Vitis vinifera VIT_19s0014g01900, Protein transport protein Sec24-like

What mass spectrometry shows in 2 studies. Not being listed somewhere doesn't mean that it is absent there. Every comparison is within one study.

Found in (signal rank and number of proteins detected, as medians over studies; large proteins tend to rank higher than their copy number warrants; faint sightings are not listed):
• leaf (Vitis vinifera with Grapevine red blotch virus): #1700 of 2400 (1 study)
• leaf petiole (Vitis vinifera with Grapevine red blotch virus): #2700 of 4000 (1 study)

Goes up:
• veraison vs pre-veraison — berry mesocarp of Niagara Rosada grapevine — 2-fold (n=3)
• post-veraison vs pre-veraison — berry mesocarp of Niagara Rosada grapevine — 1.7-fold (n=3)